# Mus musculus Lin54, Protein lin-54 homolog

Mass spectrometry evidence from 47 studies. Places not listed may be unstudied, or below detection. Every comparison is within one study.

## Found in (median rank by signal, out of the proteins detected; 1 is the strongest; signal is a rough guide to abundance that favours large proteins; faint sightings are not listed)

• fetal liver HSPCs	rank 240 of 3800 (1 study)
• induced regulatory T cells	rank 1500 of 3800 (1 study)
• E0771 cells	rank 2700 of 6000 (1 study)
• lymph node T cells	rank 3500 of 7000 (1 study)
• ML-1 cells	rank 3600 of 7000 (1 study)
• CD8+ T cells	rank 3800 of 7800 (2 studies, 3100 to 4500)
• MutuDC cells	rank 3500 of 6400 (1 study)
• muscle stem cells	rank 3800 of 6900 (1 study)
• blood progenitor cells	rank 4600 of 8300 (1 study)
• T cells	rank 4400 of 7400 (1 study)
• hepatoma cells	rank 4800 of 8600 (1 study)
• embryonic stem cells	rank 4600 of 7700 (2 studies, 4500 to 4700)
• microglia	rank 4400 of 7000 (1 study)
• embryonic fibroblasts	rank 4700 of 7700 (3 studies, 1400 to 5300)
• Th2 cells	rank 4700 of 7200 (2 studies, 4500 to 4900)
• liver	rank 4500 of 6500 (1 study)
• bone marrow-derived macrophages	rank 5100 of 7800 (1 study)
• Hepa 1-6 cells	rank 5300 of 7800 (1 study)
• ovary	rank 5500 of 7900 (1 study)

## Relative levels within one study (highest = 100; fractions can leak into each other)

• late 2-cell embryo 100, 4-cell embryo 47, MII oocytes 46, morula 6, down to late 1-cell embryo 2
• fractions of neural stem cells: nucleus 100, whole 42, cytosol 19

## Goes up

• mouse embryonic fibroblasts and early iPSC colonies during reprogramming with Yamanaka factors | CYLD-deficient vs wild-type, day 4 of reprogramming | 1.7-fold (n=3)
• chromatin purified by SPACE from 46C mouse embryonic stem cells | 2i + LIF medium vs serum + LIF medium | 1.5-fold (n=2)
• intestinal epithelial cells isolated from the colon of mice | wild-type Citrobacter rodentium infection vs uninfected | 1.4-fold (n=2)
• kidney of C57BL/6J mice | 4 weeks vs 1 week of age | 2.5-fold (n=10)
• mouse kidney medullary (KM) cells | ethanol vs untreated, in wild-type cells | quantified only in WT EtOH (n=3)
• mouse oocytes and preimplantation embryos | late 2-cell embryo vs late 1-cell embryo | 60-fold (n=3)
• mouse NIH-3T3 fibroblasts | valinomycin vs vehicle | 2.5-fold (n=3)

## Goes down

• primary B cells from mouse lymph nodes, activated in culture | LPS + IL-4 stimulation vs naive | 4.9-fold (n=3)
• CD19+ B cells sorted from lymph nodes of adult C57BL/6 mice | LPS and IL-4 (24 h) vs naive | 2.3-fold (n=3)
• B cells purified from lymph nodes of adult C57BL/6 mice | anti-IgM (40 h) vs naive | 1.9-fold (n=3)
• B cells purified from lymph nodes of adult C57BL/6 mice | anti-IgM + IL-4 (40 h) vs naive | 1.6-fold (n=3)
• membrane fraction of bone marrow cells from INR leukemic mice co-cultured with bone marrow endothelial cells | Compound 27 Elovl1 inhibitor (7 days) vs vehicle | quantified only in 7 d vehicle (n=3)
• primary cortical neurons cultured from E16.5 C57BL/6 mouse embryos | NMDA-induced chemical LTD vs untreated | 1.4-fold (n=4)
• mouse oocytes and preimplantation embryos | late 1-cell embryo vs MII oocyte | 27-fold (n=3)
• quiescent primary lung fibroblasts from mice, grown to confluence in culture | 32 °C vs 37 °C, both in 350 mOsm/l medium | 1.8-fold (n=2)
• RAW264.7-Dox-Cas9 mouse macrophage cells with Cas9 induced by doxycycline | LPS vs untreated, in ROSA control knockout cells | 1.8-fold (n=3)
• sorted male germ cells from mouse testis | zygotene vs leptotene spermatocytes | 2.4-fold (n=3)

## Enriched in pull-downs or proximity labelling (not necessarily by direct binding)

• streptavidin pull-downs from mouse embryonic stem cells stably expressing BirA* fusion proteins | BirA*-LSD1 pull-down vs BirA*-NLS, before retinoic acid | 4.8-fold (n=4)
• streptavidin pull-downs from mouse embryonic stem cells stably expressing BirA* fusion proteins | BirA*-LSD1 pull-down vs BirA*-NLS, retinoic acid for 24 h | 4.2-fold (n=4)
• streptavidin pull-downs from mouse embryonic stem cells stably expressing BirA* fusion proteins | BirA*-LSD1 pull-down vs BirA*-NLS, retinoic acid for 66 h | 3.7-fold (n=4)
• streptavidin pull-downs of biotinylated proteins from nuclei of mouse embryonic stem cells | full-length ZFP57-TurboID pull-down vs TurboID alone | 5.2-fold (n=4)
• streptavidin pull-downs from mouse embryonic stem cells expressing a p300 proximity-labelling fusion | biotin-labelled p300 proximity pull-down vs no-biotin control | quantified only in Plus biotin (n=6)
• streptavidin pull-downs of TurboID-biotinylated proteins from mouse N2a neuroblastoma cells stably expressing TurboID, labelled with 50 µM biotin for 30 min | BIN1 isoform 1-TurboID vs cytosolic TurboID proximity labeling | 8-fold (n=3)

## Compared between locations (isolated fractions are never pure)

• mouse neural stem cells | nucleus vs whole cell input | 2.4-fold higher (n=4)
• mouse neural stem cells | nucleus vs cytosol | 5.2-fold higher (n=4)

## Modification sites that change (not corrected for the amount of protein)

• S264 phosphorylation (Q571G4): mouse embryonic stem cells grown in SILAC medium | etoposide (0.5 µM, 4 h) vs untreated | 1.8-fold lower (n=2)
• S310 phosphorylation (Q571G4): mouse Ba/F3 cells expressing FLT3-ITD with the insertion in the juxtamembrane domain | quizartinib (24 h) vs untreated | 3.2-fold lower (n=4)
• S310 phosphorylation (Q571G4): mouse NIH3T3 cell clones stably expressing human Erk1 | day 3 vs day 1 after plating, wild-type Erk1 | 2.3-fold lower (n=3)
• S310 phosphorylation (Q571G4): mouse NIH3T3 cell clones stably expressing human Erk1 | day 3 vs day 1 after plating, Erk1 R84H | 3.1-fold lower (n=3)
• S310 phosphorylation (Q571G4): mouse NIH3T3 cell clones stably expressing human Erk1 | BVD-523 vs no inhibitor, wild-type Erk1, day 3 | 3.5-fold lower (n=3)
• S310 and/or S314 phosphorylation (Q571G4): mouse Ba/F3 pro-B cells expressing JAK2 | ruxolitinib and EPO vs EPO alone, wild-type JAK2 | 1.9-fold lower (n=4)
• S310 and/or S314 phosphorylation (Q571G4): mouse Ba/F3 pro-B cells expressing JAK2 V617F | Ybx1 shRNA knockdown vs non-targeting shRNA | 1.6-fold higher (n=4)
• S314 phosphorylation (Q571G4): mouse Ba/F3 cells expressing FLT3-ITD with the insertion in the juxtamembrane domain | quizartinib (24 h) vs untreated | 2.9-fold lower (n=4)
• S314 phosphorylation (Q571G4): mouse embryonic stem cells grown in SILAC medium | etoposide (0.5 µM, 4 h) vs untreated | 1.6-fold lower (n=2)
• S314 phosphorylation (Q571G4): mouse NIH3T3 cell clones stably expressing human Erk1 | day 3 vs day 1 after plating, wild-type Erk1 | 3.3-fold lower (n=3)
• S314 phosphorylation (Q571G4): mouse NIH3T3 cell clones stably expressing human Erk1 | day 3 vs day 1 after plating, Erk1 R84H | 4.3-fold lower (n=3)
• T280 phosphorylation (Q571G4): ULK1/ULK2 double knockout mouse embryonic fibroblasts | HBSS starvation (1 h) vs fed DMEM, in ULK1-re-expressing cells | 2-fold lower (n=5)
• T280 phosphorylation (Q571G4): mouse NIH3T3 cell clones stably expressing human Erk1 | day 3 vs day 1 after plating, wild-type Erk1 | 2.4-fold lower (n=3)